**Protein changes in human chronic lymphocytic leukemia cells 12 hours after B-cell receptor stimulation**

Leukemic B cells from untreated patients were activated ex vivo with anti-IgM F(ab')2 fragments to engage the B-cell receptor, plus CD40 ligand, IL-4 and IL-21. Cells harvested about 12 hours later are compared with unstimulated cells from the same patients.

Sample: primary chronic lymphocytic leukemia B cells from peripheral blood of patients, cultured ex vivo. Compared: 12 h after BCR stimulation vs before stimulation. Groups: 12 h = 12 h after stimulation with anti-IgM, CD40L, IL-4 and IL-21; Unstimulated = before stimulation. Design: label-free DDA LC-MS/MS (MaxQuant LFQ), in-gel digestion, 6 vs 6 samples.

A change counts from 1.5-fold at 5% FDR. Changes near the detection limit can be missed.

Of 2963 proteins tested, 48 were higher and 32 lower in “12 h” than in “Unstimulated”.

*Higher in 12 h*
TRAF1 (TNF receptor-associated factor 1) [Q13077]: 37-fold, 4/4 agree; RFTN1 (Raftlin) [Q14699]: 9-fold, 5/6 agree; LY75 (Lymphocyte antigen 75) [O60449]: 9-fold, 6/6 agree; SAMSN1 (SAM domain-containing protein SAMSN-1) [Q9NSI8]: 7.4-fold, 2/2 agree; TESC (Calcineurin B homologous protein 3) [Q96BS2]: 6.3-fold, 3/3 agree; SQSTM1 (Sequestosome-1) [Q13501]: 5.3-fold, 3/3 agree; ASNS (Asparagine synthetase [glutamine-hydrolyzing]) [P08243]: 5.1-fold, 3/3 agree; TFRC (Transferrin receptor protein 1) [P02786]: 4.2-fold, 6/6 agree; BID (BH3-interacting domain death agonist) [P55957]: 4-fold, 2/2 agree; FCER2 (Low affinity immunoglobulin epsilon Fc receptor) [P06734]: 3.8-fold, 5/5 agree; NCF2 (Neutrophil cytosol factor 2) [P19878]: 3.5-fold, 6/6 agree; SLC3A2 (Amino acid transporter heavy chain SLC3A2) [P08195]: 3.2-fold, 5/6 agree; IRF4 (Interferon regulatory factor 4) [Q15306]: 2.9-fold, 6/6 agree; FYCO1 (FYVE and coiled-coil domain-containing protein 1) [Q9BQS8]: 2.8-fold, 3/3 agree; RHOF (Rho-related GTP-binding protein RhoF) [Q9HBH0]: 2.8-fold, 3/3 agree; PTPRE (Receptor-type tyrosine-protein phosphatase epsilon) [P23469]: 2.7-fold, 6/6 agree; RAB30 (Ras-related protein Rab-30) [Q15771]: 2.5-fold, 6/6 agree; IL4I1 (L-amino-acid oxidase) [Q96RQ9]: 2.5-fold, 5/5 agree; HLA-DQB1 (HLA class II histocompatibility antigen, DQ beta 1 chain) [P01920]: 2.4-fold, 6/6 agree; DDX21 (Nucleolar RNA helicase 2) [Q9NR30]: 2.3-fold, 6/6 agree; REL (Proto-oncogene c-Rel) [Q04864]: 2.3-fold, 6/6 agree; HLA-DQA1 (HLA class II histocompatibility antigen, DQ alpha 1 chain) [P01909]: 2.3-fold, 5/5 agree; HLA-A (HLA class I histocompatibility antigen, A alpha chain) [P04439]: 2.2-fold, 6/6 agree; IRF5 (Interferon regulatory factor 5) [Q13568]: 2.2-fold, 6/6 agree; TRIP10 (Cdc42-interacting protein 4) [Q15642]: 2.2-fold, 5/5 agree; RPL18A (Large ribosomal subunit protein eL20) [Q02543]: 2.1-fold, 4/4 agree.
FNBP1 (Formin-binding protein 1) [Q96RU3]: 2.1-fold, 6/6 agree; HLA-B (HLA class I histocompatibility antigen, B alpha chain) [P01889]: 2-fold, 6/6 agree; SNX8 (Sorting nexin-8) [Q9Y5X2]: 2-fold, 6/6 agree; B2M (Beta-2-microglobulin) [P61769]: 2-fold, 6/6 agree; NFKB2 (Nuclear factor NF-kappa-B p100 subunit) [Q00653]: 2-fold, 6/6 agree; HLA-DRB1 (HLA class II histocompatibility antigen, DRB1 beta chain) [P01911]: 1.9-fold, 6/6 agree; ETV6 (Transcription factor ETV6) [P41212]: 1.8-fold, 5/6 agree; EIF1 (Eukaryotic translation initiation factor 1) [P41567]: 1.8-fold, 6/6 agree; HLA-DRA (HLA class II histocompatibility antigen, DR alpha chain) [P01903]: 1.8-fold, 6/6 agree; STAT5A (Signal transducer and activator of transcription 5A) [P42229]: 1.7-fold, 6/6 agree; NAMPT (Nicotinamide phosphoribosyltransferase) [P43490]: 1.7-fold, 6/6 agree; MAT2A (S-adenosylmethionine synthase isoform type-2) [P31153]: 1.6-fold, 6/6 agree; CD44 (CD44 antigen) [P16070]: 1.6-fold, 6/6 agree; H3-3A (Histone H3.3) [P84243]: 1.6-fold, 6/6 agree; TAGLN2 (Transgelin-2) [P37802]: 1.6-fold, 6/6 agree; G3BP2 (Ras GTPase-activating protein-binding protein 2) [Q9UN86]: 1.6-fold, 6/6 agree; HYOU1 (Hypoxia up-regulated protein 1) [Q9Y4L1]: 1.6-fold, 6/6 agree; HLA-DPA1 (HLA class II histocompatibility antigen, DP alpha 1 chain) [P20036]: 1.6-fold, 6/6 agree; HDLBP (Vigilin) [Q00341]: 1.6-fold, 6/6 agree; DDX3X (ATP-dependent RNA helicase DDX3X) [O00571]: 1.6-fold, 6/6 agree; POR (NADPH--cytochrome P450 reductase) [P16435]: 1.5-fold, 6/6 agree.

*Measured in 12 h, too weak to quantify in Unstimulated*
CD69 (Early activation antigen CD69) [Q07108]: 5/6 replicates.

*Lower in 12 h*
YLPM1 (YLP motif-containing protein 1) [P49750]: 5.9-fold, 5/5 agree; USP9X (Ubiquitin carboxyl-terminal hydrolase 9X) [Q93008]: 5.2-fold, 3/3 agree; CENPF (Centromere protein F) [P49454]: 2.9-fold, 4/4 agree; DOCK11 (Dedicator of cytokinesis protein 11) [Q5JSL3]: 2.8-fold, 6/6 agree; IGHM (Immunoglobulin heavy constant mu) [P01871]: 2.8-fold, 6/6 agree; IGHD (Immunoglobulin heavy constant delta) [P01880]: 2.7-fold, 5/5 agree; FCRLA (Fc receptor-like A) [Q7L513]: 2.6-fold, 6/6 agree; ITGB1 (Integrin beta-1) [P05556]: 2.3-fold, 6/6 agree; RIPOR2 (Rho family-interacting cell polarization regulator 2) [Q9Y4F9]: 2.3-fold, 6/6 agree; NIBAN3 (Protein Niban 3) [Q86XR2]: 2.2-fold, 4/4 agree; SPTBN1 (Spectrin beta chain, non-erythrocytic 1) [Q01082]: 2.1-fold, 6/6 agree; DIP2B (Disco-interacting protein 2 homolog B) [Q9P265]: 2.1-fold, 6/6 agree; ARID1A (AT-rich interactive domain-containing protein 1A) [O14497]: 2-fold, 5/5 agree; BANK1 (B-cell scaffold protein with ankyrin repeats) [Q8NDB2]: 2-fold, 6/6 agree; TBK1 (Serine/threonine-protein kinase TBK1) [Q9UHD2]: 1.9-fold, 6/6 agree; CD74 (HLA class II histocompatibility antigen gamma chain) [P04233]: 1.8-fold, 6/6 agree; RCSD1 (CapZ-interacting protein) [Q6JBY9]: 1.8-fold, 6/6 agree; DOK3 (Docking protein 3) [Q7L591]: 1.8-fold, 5/5 agree; FHL1 (Four and a half LIM domains protein 1) [Q13642]: 1.8-fold, 5/5 agree; NCKAP1L (Nck-associated protein 1-like) [P55160]: 1.8-fold, 6/6 agree; NNT (NAD(P) transhydrogenase, mitochondrial) [Q13423]: 1.7-fold, 6/6 agree; POLR2A (DNA-directed RNA polymerase II subunit RPB1) [P24928]: 1.7-fold, 6/6 agree; SLC25A3 (Solute carrier family 25 member 3) [Q00325]: 1.7-fold, 5/6 agree; PSMD6 (26S proteasome non-ATPase regulatory subunit 6) [Q15008]: 1.6-fold, 6/6 agree; NUP210 (Nuclear pore membrane glycoprotein 210) [Q8TEM1]: 1.6-fold, 6/6 agree; HVCN1 (Voltage-gated hydrogen channel 1) [Q96D96]: 1.6-fold, 6/6 agree; NUP214 (Nuclear pore complex protein Nup214) [P35658]: 1.6-fold, 6/6 agree; STRIP1 (Striatin-interacting protein 1) [Q5VSL9]: 1.5-fold, 6/6 agree; CPSF1 (Cleavage and polyadenylation specificity factor subunit 1) [Q10570]: 1.5-fold, 6/6 agree.
XPO7 (Exportin-7) [Q9UIA9]: 1.5-fold, 6/6 agree; CYFIP2 (Cytoplasmic FMR1-interacting protein 2) [Q96F07]: 1.5-fold, 6/6 agree; STAG2 (Cohesin subunit SA-2) [Q8N3U4]: 1.5-fold, 6/6 agree.

Alongside NF-kB targets such as TRAF1, stimulated cells gain CD23 (FCER2), the transferrin receptor, asparagine synthetase and the immunosuppressive enzyme IL4I1. IgM and IgD heavy chains fall, as expected once the receptor is cross-linked. ATM, filamin B and spectrin alpha drop many-fold, possibly through cleavage of these large proteins.